APOC2, Apolipoprotein C-II in Sus scrofa

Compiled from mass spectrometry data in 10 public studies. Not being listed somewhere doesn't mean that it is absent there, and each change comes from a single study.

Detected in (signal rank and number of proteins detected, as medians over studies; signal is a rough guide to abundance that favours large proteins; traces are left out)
- blood plasma; no. 73 of 1000 (1 study)
- liver; no. 620 of 5600 (1 study)
- blood serum; no. 180 of 320 (1 study)
- cerebrospinal fluid; no. 340 of 740 (1 study)
- lung; no. 1500 of 2800 (2 studies, 160 to 2900)
- right atrium; no. 2400 of 5200 (1 study)
- granulosa cells; no. 2800 of 4300 (1 study)
- pancreas; no. 3400 of 6000 (1 study)
- left atrium; no. 3300 of 5200 (1 study)
- right ventricle; no. 3200 of 5000 (1 study)

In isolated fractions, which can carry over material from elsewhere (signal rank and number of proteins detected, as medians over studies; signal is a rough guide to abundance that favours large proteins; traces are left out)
- blood plasma, depleted of abundant proteins; no. 250 of 1100 (1 study)

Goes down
- abdominal sepsis with early APRV vs sham laparotomy, in blood plasma of female Yorkshire pigs depleted of abundant proteins, 36 h into the experiment: 5.7-fold (n=4)